Caenorhabditis elegans Gut-specific cysteine proteinase (cpr-1) [P25807]

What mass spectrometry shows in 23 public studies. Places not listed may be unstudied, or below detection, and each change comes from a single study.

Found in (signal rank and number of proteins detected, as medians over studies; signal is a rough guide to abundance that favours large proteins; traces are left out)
whole body [no. 1000 of 4900 (6 studies, 530 to 2300)]
intestine [no. 760 of 2100 (1 study)]
larva [no. 970 of 3300 (1 study)]
young adult [no. 1500 of 5200 (2 studies, 470 to 2500)]
whole animal [no. 1500 of 4300 (3 studies, 1100 to 2300)]
whole organism [no. 1600 of 4500 (4 studies, 900 to 2500)]
L4 larva [no. 1700 of 3800 (2 studies, 1000 to 2500)]
gonad [no. 1600 of 2500 (1 study)]

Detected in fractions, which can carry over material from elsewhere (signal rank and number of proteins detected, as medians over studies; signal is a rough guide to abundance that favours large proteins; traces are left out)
whole-animal lysate, soluble fraction [no. 1000 of 4000 (1 study)]

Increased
single whole adult Caenorhabditis elegans worms; adult day 10 vs adult day 5: quantified only in Day 10 (n=10)
whole daf-2(e1370) mutant Caenorhabditis elegans larvae; L3 larvae (exiting dauer) vs dauer larvae: quantified only in L3 larva (n=3)
whole wild-type Caenorhabditis elegans nematodes; urolithin A vs untreated: 2-fold (n=3)
insoluble fraction of lysate from non-synchronized hsp-17 deletion Caenorhabditis elegans heated at 37 °C; added Sip1 vs no added chaperone: 2.1-fold (n=4)
whole adult Caenorhabditis elegans worms fed E. coli HT115; adult day 12 vs adult day 2, both control RNAi: 2.1-fold (n=5)
whole adult wild-type Caenorhabditis elegans worms; 15 °C vs 20 °C, both vehicle control (HCl): 3-fold (n=4)

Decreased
whole L4 larvae of Caenorhabditis elegans; tent-5(tm3504) mutant vs wild type: 1.8-fold (n=8)
soluble fraction of lysate from non-synchronized hsp-17 deletion Caenorhabditis elegans heated at 37 °C; added Sip1 vs no added chaperone: 1.9-fold (n=4)
whole adult Caenorhabditis elegans worms fed E. coli HT115; ncl-1 RNAi vs control RNAi at adult day 12: 1.5-fold (n=5)
whole adult Caenorhabditis elegans wild-type N2 worms; Pseudomonas aeruginosa PA14 infection vs E. coli OP50 in wild-type worms: 14-fold (n=5)
whole adult Caenorhabditis elegans npr-8 mutant worms; Pseudomonas aeruginosa PA14 infection vs E. coli OP50 in npr-8 mutant worms: 9.4-fold (n=5)
whole 4-day-old adult Caenorhabditis elegans EG1285 unc-47p::GFP GABAergic reporter worms; 200 µg/mL silica nanoparticles vs water mock control: 3.2-fold (n=6)
whole wild-type Caenorhabditis elegans worms grown on E. coli; metformin (100 mM) vs untreated, in wild-type worms: 2.1-fold (n=3)

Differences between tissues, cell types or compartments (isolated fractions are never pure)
Caenorhabditis elegans; gonad vs intestine, single-worm tissue: 5.8-fold lower (n=6)
Caenorhabditis elegans; gonad vs intestine, tissue pooled from five worms: 6.3-fold lower (n=4)